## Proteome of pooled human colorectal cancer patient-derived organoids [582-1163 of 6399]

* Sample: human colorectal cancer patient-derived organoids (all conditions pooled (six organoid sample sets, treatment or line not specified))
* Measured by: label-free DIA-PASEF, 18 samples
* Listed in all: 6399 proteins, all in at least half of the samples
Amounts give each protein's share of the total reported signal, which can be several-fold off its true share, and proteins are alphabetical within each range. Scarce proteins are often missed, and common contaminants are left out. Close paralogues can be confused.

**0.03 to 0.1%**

| Gene | Accession |
| --- | --- |
| DEK | P35659 |
| RPRD1B | Q9NQG5 |
| RPS8 | P62241 |
| TARS1 | P26639 |
| UQCRFS1 | P47985 |
| UQCRQ | O14949 |

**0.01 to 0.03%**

| Gene | Protein id |
| --- | --- |
| AARS1 | P49588 |
| ABCE1 | P61221 |
| ABCF1 | Q8NE71 |
| ABHD14B | Q96IU4 |
| ACAA1 | P09110 |
| ACACA | Q13085 |
| ACADVL | P49748 |
| ACIN1 | Q9UKV3 |
| ACO1 | P21399 |
| ACO2 | Q99798 |
| ACOT9 | Q9Y305 |
| ACSF2 | Q96CM8 |
| ACSL3 | O95573 |
| ACSL5 | Q9ULC5 |
| ACTR2 | P61160 |
| ADAR | P55265 |
| ADI1 | Q9BV57 |
| ADK | P55263 |
| ADNP | Q9H2P0 |
| ADRM1 | Q16186 |
| AGK | Q53H12 |
| AGPS | O00116 |
| AIFM1 | O95831 |
| AIMP1 | Q12904 |
| AK2 | P54819 |
| AKR1A1 | P14550 |
| AKR7A2 | O43488 |
| ALDH18A1 | P54886 |
| ALDH1B1 | P30837 |
| ALDH3A1 | P30838 |
| ALDH3A2 | P51648 |
| ALDH7A1 | P49419 |
| ALDH9A1 | P49189 |
| ANP32A | P39687 |
| ANXA7 | P20073 |
| AP2A2 | O94973 |
| AP2B1 | P63010 |
| APOBEC3C | Q9NRW3 |
| APRT | P07741 |
| ARCN1 | P48444 |
| ARF1 | P84077 |
| ARF5 | P84085 |
| ARF6 | P62330 |
| ARFGEF2 | Q9Y6D5 |
| ARHGDIA | P52565 |
| ARPC3 | O15145 |
| ARRB1 | P49407 |
| ASPH | Q12797 |
| ATL2 | Q8NHH9 |
| ATP1A1 | P05023 |
| ATP1B3 | P54709 |
| ATP2A2 | P16615 |
| ATP5F1C | P36542 |
| ATP5IF1 | Q9UII2 |
| ATP5MK | Q96IX5 |
| ATP5PD | O75947 |
| ATP5PF | P18859 |
| ATP6V0A1 | Q93050 |
| ATP6V1A | P38606 |
| ATP6V1E1 | P36543 |
| B2M | P61769 |
| BANF1 | O75531 |
| BCAP31 | P51572 |
| BID | P55957 |
| BIN1 | O00499 |
| BOLA2 | Q9H3K6 |
| BRIX1 | Q8TDN6 |
| BSG | P35613 |
| BUB3 | O43684 |
| BUD31 | P41223 |
| CAB39 | Q9Y376 |
| CACYBP | Q9HB71 |
| CAD | P27708 |
| CAPG | P40121 |
| CASK | O14936 |
| CAST | P20810 |
| CBR1 | P16152 |
| CBX5 | P45973 |
| CCAR1 | Q8IX12 |
| CCDC47 | Q96A33 |
| CCT7 | Q99832 |
| CCZ1B/CCZ1 | P86790 |
| CD46 | P15529 |
| CDC37 | Q16543 |
| CDCP1 | Q9H5V8 |
| CDH17 | Q12864 |
| CEMIP | Q8WUJ3 |
| CHMP4B | Q9H444 |
| CHMP5 | Q9NZZ3 |
| CHORDC1 | Q9UHD1 |
| CISD1 | Q9NZ45 |
| CISD2 | Q8N5K1 |
| CKAP4 | Q07065 |
| CLIC4 | Q9Y696 |
| CLIP1 | P30622 |
| CLTA | P09496 |
| CMAS | Q8NFW8 |
| CNN3 | Q15417 |
| CNP | P09543 |
| CNPY2 | Q9Y2B0 |
| CNPY3 | Q9BT09 |
| COPA | P53621 |
| COPG1 | Q9Y678 |
| COPS2 | P61201 |
| CORO1A | P31146 |
| CORO1C | Q9ULV4 |
| COX17 | Q14061 |
| COX6A1 | P12074 |
| COX7A2 | P14406 |
| CPNE3 | O75131 |
| CPOX | P36551 |
| CPSF3 | Q9UKF6 |
| CPSF6 | Q16630 |
| CRAT | P43155 |
| CRK | P46108 |
| CRYZ | Q08257 |
| CSNK2A1 | P68400 |
| CSNK2B | P67870 |
| CSTF3 | Q12996 |
| CTBP2 | P56545 |
| CTNNBL1 | Q8WYA6 |
| CTTN | Q14247 |
| CUL4A | Q13619 |
| CYB5B | O43169 |
| CYFIP1 | Q7L576 |
| CYP2S1 | Q96SQ9 |
| DAP3 | P51398 |
| DARS2 | Q6PI48 |
| DCPS | Q96C86 |
| DCTN2 | Q13561 |
| DCUN1D1 | Q96GG9 |
| DDAH1 | O94760 |
| DDB1 | Q16531 |
| DDOST | P39656 |
| DDX17 | Q92841 |
| DDX18 | Q9NVP1 |
| DDX21 | Q9NR30 |
| DDX46 | Q7L014 |
| DDX6 | P26196 |
| DHCR24 | Q15392 |
| DHX15 | O43143 |
| DKC1 | O60832 |
| DLST | P36957 |
| DNAJA1 | P31689 |
| DNAJB1 | P25685 |
| DNM1L | O00429 |
| DNPEP | Q9ULA0 |
| DNPH1 | O43598 |
| DPM1 | O60762 |
| DPYSL3 | Q14195 |
| DRG1 | Q9Y295 |
| DYNC1I2 | Q13409 |
| DYNC1LI1 | Q9Y6G9 |
| EBP | Q15125 |
| ECHDC1 | Q9NTX5 |
| ECI1 | P42126 |
| EDC4 | Q6P2E9 |
| EDF1 | O60869 |
| EIF1AX | P47813 |
| EIF1B | O60739 |
| EIF2S1 | P05198 |
| EIF2S2 | P20042 |
| EIF2S3 | P41091 |
| EIF3A | Q14152 |
| EIF3B | P55884 |
| EIF3C | Q99613 |
| EIF3I | Q13347 |
| EIF3K | Q9UBQ5 |
| EIF3L | Q9Y262 |
| EIF3M | Q7L2H7 |
| EIF4G1 | Q04637 |
| EIF4G2 | P78344 |
| EIF4G3 | O43432 |
| EIF5 | P55010 |
| ELOC | Q15369 |
| EMD | P50402 |
| EML4 | Q9HC35 |
| ENOPH1 | Q9UHY7 |
| EPRS1 | P07814 |
| ERH | P84090 |
| ERP44 | Q9BS26 |
| ESYT1 | Q9BSJ8 |
| ETF1 | P62495 |
| FAM162A | Q96A26 |
| FBL | P22087 |
| FBP1 | P09467 |
| FDXR | P22570 |
| FIS1 | Q9Y3D6 |
| FKBP1A | P62942 |
| FKBP2 | P26885 |
| FKBP4 | Q02790 |
| FLOT1 | O75955 |
| FUBP1 | Q96AE4 |
| FUBP3 | Q96I24 |
| FUCA1 | P04066 |
| G3BP1 | Q13283 |
| GALE | Q14376 |
| GDF15 | Q99988 |
| GET3 | O43681 |
| GFPT1 | Q06210 |
| GLB1 | P16278 |
| GLG1 | Q92896 |
| GLOD4 | Q9HC38 |
| GLS | O94925 |
| GLUD2 | P49448 |
| GMPS | P49915 |
| GNB2 | P62879 |
| GNPNAT1 | Q96EK6 |
| GNS | P15586 |
| GPD2 | P43304 |
| GPX1 | P07203 |
| GPX4 | P36969 |
| GRB2 | P62993 |
| GRPEL1 | Q9HAV7 |
| GSPT2 | Q8IYD1 |
| GSR | P00390 |
| HADHB | P55084 |
| HARS1 | P12081 |
| HCCS | P53701 |
| HDAC1 | Q13547 |
| HDGF | P51858 |
| HDHD5 | Q9BXW7 |
| HEBP2 | Q9Y5Z4 |
| HEXB | P07686 |
| HINT2 | Q9BX68 |
| HK1 | P19367 |
| HMGB3 | O15347 |
| HMGN1 | P05114 |
| HMOX2 | P30519 |
| HNRNPA0 | Q13151 |
| HNRNPDL | O14979 |
| HNRNPH3 | P31942 |
| HNRNPUL1 | Q9BUJ2 |
| HNRNPUL2 | Q1KMD3 |
| HSD17B10 | Q99714 |
| HSDL2 | Q6YN16 |
| HTATSF1 | O43719 |
| HUWE1 | Q7Z6Z7 |
| HYOU1 | Q9Y4L1 |
| HYPK | Q9NX55 |
| IARS2 | Q9NSE4 |
| IDH3A | P50213 |
| ILK | Q13418 |
| IMPDH2 | P12268 |
| IPO4 | Q8TEX9 |
| ITGB4 | P16144 |
| ITGB6 | P18564 |
| ITPR2 | Q14571 |
| KARS1 | Q15046 |
| KHSRP | Q92945 |
| KIF5B | P33176 |
| KLC1 | Q07866 |
| KPNA2 | P52292 |
| KPNA4 | O00629 |
| LAMA2 | P24043 |
| LAMB2 | P55268 |
| LAMP1 | P11279 |
| LAMP2 | P13473 |
| LAP3 | P28838 |
| LASP1 | Q14847 |
| LBR | Q14739 |
| LCN2 | P80188 |
| LCP1 | P13796 |
| LGMN | Q99538 |
| LIMA1 | Q9UHB6 |
| LMAN2 | Q12907 |
| LMNB1 | P20700 |
| LSM8 | O95777 |
| LUC7L2 | Q9Y383 |
| LYPLA1 | O75608 |
| LYZ | P61626 |
| LZTFL1 | Q9NQ48 |
| MACROD1 | Q9BQ69 |
| MAGOHB | Q96A72 |
| MAGT1 | Q9H0U3 |
| MAIP1 | Q8WWC4 |
| MAP4 | P27816 |
| MAPK1 | P28482 |
| MAPK3 | P27361 |
| MARS1 | P56192 |
| MAT2A | P31153 |
| MAT2B | Q9NZL9 |
| MATR3 | P43243 |
| MCM2 | P49736 |
| MCM3 | P25205 |
| MCM4 | P33991 |
| MCM6 | Q14566 |
| MCM7 | P33993 |
| MCTS1 | Q9ULC4 |
| ME1 | P48163 |
| MGST3 | O14880 |
| MLEC | Q14165 |
| MME | P08473 |
| MPDU1 | O75352 |
| MPHOSPH10 | O00566 |
| MPST | P25325 |
| MRE11 | P49959 |
| MRPL19 | P49406 |
| MRPL37 | Q9BZE1 |
| MRPL49 | Q13405 |
| MRPS10 | P82664 |
| MRPS18B | Q9Y676 |
| MRPS34 | P82930 |
| MRPS35 | P82673 |
| MSMO1 | Q15800 |
| MTAP | Q13126 |
| MTCH2 | Q9Y6C9 |
| MTHFD1 | P11586 |
| MTX2 | O75431 |
| MYDGF | Q969H8 |
| MYH14 | Q7Z406 |
| MYO1B | O43795 |
| MYO1D | O94832 |
| MYO6 | Q9UM54 |
| MYOF | Q9NZM1 |
| NAPA | P54920 |
| NASP | P49321 |
| NAT10 | Q9H0A0 |
| NCKAP1 | Q9Y2A7 |
| NCLN | Q969V3 |
| NDUFA5 | Q16718 |
| NDUFA8 | P51970 |
| NDUFA9 | Q16795 |
| NDUFAF4 | Q9P032 |
| NDUFB10 | O96000 |
| NDUFS1 | P28331 |
| NDUFV1 | P49821 |
| NHERF1 | O14745 |
| NIBAN2 | Q96TA1 |
| NIPSNAP2 | O75323 |
| NMT1 | P30419 |
| NMT2 | O60551 |
| NNT | Q13423 |
| NOL6 | Q9H6R4 |
| NOMO1 | Q15155 |
| NOP58 | Q9Y2X3 |
| NPEPPS | P55786 |
| NPLOC4 | Q8TAT6 |
| NSFL1C | Q9UNZ2 |
| NTMT1 | Q9BV86 |
| NUCB1 | Q02818 |
| NUCB2 | P80303 |
| NUDC | Q9Y266 |
| NUDT21 | O43809 |
| NUP205 | Q92621 |
| OAT | P04181 |
| OCIAD2 | Q56VL3 |
| OGDH | Q02218 |
| OPA1 | O60313 |
| OSBP | P22059 |
| PABPC4 | Q13310 |
| PACSIN2 | Q9UNF0 |
| PAFAH1B1 | P43034 |
| PAFAH1B3 | Q15102 |
| PCBP2 | Q15366 |
| PCNP | Q8WW12 |
| PCYOX1 | Q9UHG3 |
| PDCD4 | Q53EL6 |
| PDCD6IP | Q8WUM4 |
| PDHA1 | P08559 |
| PDHB | P11177 |
| PDLIM1 | O00151 |
| PDXDC1 | Q6P996 |
| PEA15 | Q15121 |
| PFDN5 | Q99471 |
| PFKM | P08237 |
| PFKP | Q01813 |
| PGM2 | Q96G03 |
| PGRMC1 | O00264 |
| PHB1 | P35232 |
| PITPNB | P48739 |
| PKP3 | Q9Y446 |
| PLBD2 | Q8NHP8 |
| PLIN3 | O60664 |
| PLOD2 | O00469 |
| PLPBP | O94903 |
| PLS1 | Q14651 |
| PNPO | Q9NVS9 |
| POLDIP2 | Q9Y2S7 |
| POR | P16435 |
| PPP1CA | P62136 |
| PRKAA1 | Q13131 |
| PRKAB1 | Q9Y478 |
| PRKRA | O75569 |
| PRMT5 | O14744 |
| PRPF8 | Q6P2Q9 |
| PRPS1 | P60891 |
| PRXL2A | Q9BRX8 |
| PSAP | P07602 |
| PSMA3 | P25788 |
| PSMA7 | O14818 |
| PSMB1 | P20618 |
| PSMB2 | P49721 |
| PSMB3 | P49720 |
| PSMB7 | Q99436 |
| PSMB8 | P28062 |
| PSMC1 | P62191 |
| PSMC3 | P17980 |
| PSMC4 | P43686 |
| PSMD1 | Q99460 |
| PSMD11 | O00231 |
| PSMD12 | O00232 |
| PSMD4 | P55036 |
| PSMD5 | Q16401 |
| PSMD6 | Q15008 |
| PSMD9 | O00233 |
| PSME3 | P61289 |
| PTBP3 | O95758 |
| PTGR1 | Q14914 |
| PTPN11 | Q06124 |
| PUF60 | Q9UHX1 |
| PXDN | Q92626 |
| PYCR1 | P32322 |
| RAB14 | P61106 |
| RAB1A | P62820 |
| RAB21 | Q9UL25 |
| RAB7A | P51149 |
| RALA | P11233 |
| RANBP1 | P43487 |
| RARS1 | P54136 |
| RBBP7 | Q16576 |
| RBM14 | Q96PK6 |
| RBM39 | Q14498 |
| RBM8A | Q9Y5S9 |
| RBMXL1 | Q96E39 |
| RCC1 | P18754 |
| RCC2 | Q9P258 |
| RECQL | P46063 |
| REEP5 | Q00765 |
| RNF213 | Q63HN8 |
| RNPEP | Q9H4A4 |
| ROCK2 | O75116 |
| RPF2 | Q9H7B2 |
| RPL10 | P27635 |
| RPL18A | Q02543 |
| RPL28 | P46779 |
| RPL30 | P62888 |
| RPL31 | P62899 |
| RPL35A | P18077 |
| RPL36A/RPL36AL | P83881 |
| RPL38 | P63173 |
| RPS23 | P62266 |
| RPS26 | P62854 |
| RPS27 | P42677 |
| RTCB | Q9Y3I0 |
| RTRAF | Q9Y224 |
| RUVBL2 | Q9Y230 |
| S100A13 | Q99584 |
| S100A16 | Q96FQ6 |
| SAMM50 | Q9Y512 |
| SAR1B | Q9Y6B6 |
| SARS1 | P49591 |
| SDHA | P31040 |
| SDHB | P21912 |
| SDHC | Q99643 |
| SEC11A | P67812 |
| SEC16A | O15027 |
| SEC22B | O75396 |
| SEC23B | Q15437 |
| SEC23IP | Q9Y6Y8 |
| SEC24C | P53992 |
| SEC61A1 | P61619 |
| SEH1L | Q96EE3 |
| SEPTIN2 | Q15019 |
| SEPTIN7 | Q16181 |
| SERPINB6 | P35237 |
| SF3B1 | O75533 |
| SF3B2 | Q13435 |
| SF3B5 | Q9BWJ5 |
| SH3BGRL2 | Q9UJC5 |
| SH3BP1 | Q9Y3L3 |
| SKP1 | P63208 |
| SLC25A10 | Q9UBX3 |
| SLC25A11 | Q02978 |
| SLC25A24 | Q6NUK1 |
| SLC25A4 | P12235 |
| SLC25A6 | P12236 |
| SLC2A1 | P11166 |
| SMARCA5 | O60264 |
| SMARCC1 | Q92922 |
| SMC1A | Q14683 |
| SMC3 | Q9UQE7 |
| SMS | P52788 |
| SMU1 | Q2TAY7 |
| SNRNP70 | P08621 |
| SNRPF | P62306 |
| SNRPGP15/SNRPG | A8MWD9 |
| SNX9 | Q9Y5X1 |
| SRP54 | P61011 |
| SRP9 | P49458 |
| SRPK1 | Q96SB4 |
| SRPRB | Q9Y5M8 |
| SRRM1 | Q8IYB3 |
| SRSF2 | Q01130 |
| SRSF7 | Q16629 |
| SRSF9 | Q13242 |
| SSR4 | P51571 |
| SSRP1 | Q08945 |
| STK39 | Q9UEW8 |
| STRBP | Q96SI9 |
| STT3A | P46977 |
| SUB1 | P53999 |
| SUCLG1 | P53597 |
| SUCLG2 | Q96I99 |
| SUMF2 | Q8NBJ7 |
| SUN2 | Q9UH99 |
| TBCA | O75347 |
| TBL2 | Q9Y4P3 |
| TBRG4 | Q969Z0 |
| TCERG1 | O14776 |
| TGM2 | P21980 |
| THEM6 | Q8WUY1 |
| THRAP3 | Q9Y2W1 |
| THUMPD1 | Q9NXG2 |
| TIAL1 | Q01085 |
| TIMM13 | Q9Y5L4 |
| TIMM44 | O43615 |
| TIMM50 | Q3ZCQ8 |
| TKFC | Q3LXA3 |
| TLN1 | Q9Y490 |
| TMCO1 | Q9UM00 |
| TMED7 | Q9Y3B3 |
| TMED9 | Q9BVK6 |
| TMEM109 | Q9BVC6 |
| TMEM43 | Q9BTV4 |
| TMOD3 | Q9NYL9 |
| TMX1 | Q9H3N1 |
| TNPO1 | Q92973 |
| TOMM5 | Q8N4H5 |
| TOMM70 | O94826 |
| TOP1 | P11387 |
| TPD52 | P55327 |
| TPM4 | P67936 |
| TRIM25 | Q14258 |
| TSG101 | Q99816 |
| TSN | Q15631 |
| TST | Q16762 |
| TTC38 | Q5R3I4 |
| TTLL12 | Q14166 |
| TUBA1B | P68363 |
| TUBAL3 | A6NHL2 |
| TWF2 | Q6IBS0 |
| TXNDC12 | O95881 |
| TXNDC17 | Q9BRA2 |
| TXNRD1 | Q16881 |
| U2SURP | O15042 |
| UBA2 | Q9UBT2 |
| UBA6 | A0AVT1 |
| UBE2N | P61088 |
| UBE2V2 | Q15819 |
| UBR4 | Q5T4S7 |
| UCHL5 | Q9Y5K5 |
| UGGT1 | Q9NYU2 |
| UGP2 | Q16851 |
| UGT1A6 | P19224 |
| UPF1 | Q92900 |
| UQCR10 | Q9UDW1 |
| USP7 | Q93009 |
| VAPA | Q9P0L0 |
| VAPB | O95292 |
| VARS1 | P26640 |
| VAT1 | Q99536 |
| VDAC2 | P45880 |
| VPS16 | Q9H269 |
| VPS28 | Q9UK41 |
| VPS29 | Q9UBQ0 |
| VTI1A | Q96AJ9 |
| WARS1 | P23381 |
| XPC | Q01831 |
| YARS1 | P54577 |
| YES1 | P07947 |
| YKT6 | O15498 |
| YTHDF3 | Q7Z739 |
| ZBTB21 | Q9ULJ3 |
| ZMPSTE24 | O75844 |
| ZNF185 | O15231 |